# ATP17, ATP synthase subunit f, mitochondrial in Saccharomyces cerevisiae

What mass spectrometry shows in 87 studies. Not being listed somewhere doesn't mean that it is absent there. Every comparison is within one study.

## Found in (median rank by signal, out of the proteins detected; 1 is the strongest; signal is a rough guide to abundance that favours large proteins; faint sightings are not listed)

  colonies; #650 of 2500 (1 study)
  cultured cells; #740 of 3200 (69 studies, middle half 460 to 1200)
  meiotic cells; #890 of 2600 (1 study)

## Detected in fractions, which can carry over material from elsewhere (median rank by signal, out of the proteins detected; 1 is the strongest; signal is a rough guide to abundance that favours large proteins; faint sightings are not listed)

  cultured cells, mitochondria; #66 of 2700 (6 studies, 24 to 620)
  cultured cells, 3,000 g pellet; #210 of 3900 (1 study)
  cultured cells, 1,000 g pellet; #270 of 3900 (1 study)
  cultured cells, nucleus; #330 of 3300 (1 study)
  cultured cells, vacuoles; #400 of 2000 (1 study)
  cultured cells, 6,000 g pellet; #610 of 4000 (1 study)
  cultured cells, insoluble fraction; #540 of 2800 (1 study)
  cultured cells, vacuolar membrane; #570 of 2600 (1 study)
  cultured cells, carbonate-washed membranes; #740 of 2900 (1 study)

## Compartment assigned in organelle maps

  mitochondrion; yeast cells

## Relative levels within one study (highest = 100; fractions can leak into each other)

  fractions of cultured cells: carbonate-washed membranes 100, ER membranes, Rtn1 immunoisolation 61, crude membranes 43, whole 34
  fractions of cultured cells: 3,000 g pellet 100, 1,000 g pellet 74, 6,000 g pellet 25, 12,000 g pellet 1

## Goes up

  wild-type Saccharomyces cerevisiae cells grown in SCD medium | tunicamycin (4 h) vs untreated | 1.6-fold (n=4)
  Saccharomyces cerevisiae chemostat cultures at dilution rate 0.2 per hour | nitrogen limitation (C/N 30) vs carbon limitation | 1.4-fold (n=2)
  Saccharomyces cerevisiae chemostat cultures at dilution rate 0.2 per hour | nitrogen limitation (C/N 50) vs carbon limitation | 1.4-fold (n=2)
  Saccharomyces cerevisiae BY4741 rrp6 deletion cells vs Saccharomyces cerevisiae BY4741 wild-type cells | rrp6 deletion vs wild type, both naive | 1.7-fold (n=4)
  Saccharomyces cerevisiae W303-derived yeast cells | atg13 pho81 double deletion vs wild type, both under phosphate starvation | 1.6-fold (n=3)
  Saccharomyces cerevisiae cells | ethanol vs glucose as carbon source, wild type | 12-fold (n=4)
  baker's yeast cells | FAS2 promoter and 5' UTR swap vs wild type | 1.6-fold (n=4)
  whole cells of Saccharomyces cerevisiae strain BY4741 | oleate vs glucose as carbon source | 3.3-fold (n=4)

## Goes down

  Saccharomyces cerevisiae cells grown in synthetic complete glucose medium | ups1Δ vs wild type | 1.6-fold (n=4)
  Saccharomyces cerevisiae cells | 37 °C for 60 min vs 25 °C, Hsf1-depleted Msn2/4-deleted cells | 4.6-fold (n=3)
  Saccharomyces cerevisiae cells | 2 h recovery vs YPE growth, wild type | 1.8-fold (n=3)
  Saccharomyces cerevisiae cells grown on synthetic minimal glucose medium for 24 h | PMR1 deletion vs wild type | 1.3-fold (n=3)
  Saccharomyces cerevisiae W303-derived yeast cells | atg13 deletion vs wild type, both under nitrogen starvation | 1.6-fold (n=3)
  clarified lysate of Saccharomyces cerevisiae BY4742 cells from log-phase culture | desiccated and rehydrated soluble fraction vs total lysate | 6.3-fold (n=3)
  haploid Saccharomyces cerevisiae cells grown in SCD medium | prior heat shock vs no heat shock, 1 h glucose starvation | 1.7-fold (n=4)
  haploid Saccharomyces cerevisiae cells grown in SCD medium | prior heat shock vs no heat shock, 1 h glucose starvation with antimycin A | 1.7-fold (n=4)
  mitochondria isolated from Saccharomyces cerevisiae YPH499 cells | 37 °C vs 23 °C in wild type | 1.6-fold (n=4)

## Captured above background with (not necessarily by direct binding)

  FTP affinity purifications from Saccharomyces cerevisiae cells | wild-type uS5-FTP pull-down vs FTP alone | quantified only in uS5 wild type (n=4)
  GFP-Trap pull-downs from baker's yeast cells | Pwp2-GFP pull-down vs GFP alone, both with b2-DHFR clogger induced | quantified only in Pwp2 clogger (n=4)
  Protein A affinity purifications from Saccharomyces cerevisiae mitochondria | Mic60-PA pull-down vs untagged wild-type control | 2.1-fold (n=4)
  streptavidin pull-downs of biotinylated proteins from isolated mitochondria of Saccharomyces cerevisiae | intermembrane space APEX vs no APEX, wild type | 3-fold (n=4)